== Rattus norvegicus Transmembrane protein 186 (Tmem186) ==

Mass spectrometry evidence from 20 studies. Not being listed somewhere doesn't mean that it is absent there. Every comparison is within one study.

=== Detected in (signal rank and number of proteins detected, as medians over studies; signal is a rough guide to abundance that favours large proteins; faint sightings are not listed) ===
• kidney tubules [#1700 of 5900 (1 study)]
• cerebral cortex [#1700 of 3900 (1 study)]
• heart [#2200 of 5300 (4 studies, 1900 to 2300)]
• heart left ventricle [#1900 of 3000 (2 studies)]
• glomerulus [#2800 of 6200 (1 study)]
• spinal cord [#3200 of 6200 (3 studies, 2300 to 4700)]
• right ventricle [#3200 of 5300 (1 study)]
• left ventricle [#3300 of 5400 (1 study)]
• atrial cardiomyocytes [#3000 of 4400 (1 study)]
• frontal cortex [#3900 of 6700 (1 study)]
• neurointermediate lobe of pituitary [#4100 of 7300 (2 studies, 3800 to 4500)]
• INS-1E cells [#5100 of 10000 (1 study)]
• right atrium [#4000 of 5700 (1 study)]
• hippocampus [#5100 of 8500 (2 studies, 5000 to 5100)]

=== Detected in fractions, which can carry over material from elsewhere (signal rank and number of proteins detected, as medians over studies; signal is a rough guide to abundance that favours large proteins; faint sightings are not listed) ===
• INS-1E cells, nucleus [#2200 of 9300 (1 study)]
• INS-1E cells, membranes [#2800 of 9300 (1 study)]

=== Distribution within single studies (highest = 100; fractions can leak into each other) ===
• fractions of INS-1E cells: nucleus 100, membranes 57, whole 20

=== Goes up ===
• 7-day myotubes vs undifferentiated myoblasts [membrane-enriched fraction of rat L6 myoblast cell line differentiated into myotubes]: 1.5x (n=3)

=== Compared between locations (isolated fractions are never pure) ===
• membrane fraction vs total lysate [Rattus norvegicus INS-1E cells]: 2.2x higher (n=3)
• nucleus vs total lysate [Rattus norvegicus INS-1E cells]: 4.5x higher (n=3)
• tubules vs glomeruli, after ex vivo perifusion [Rattus norvegicus]: 2.9x higher (n=3)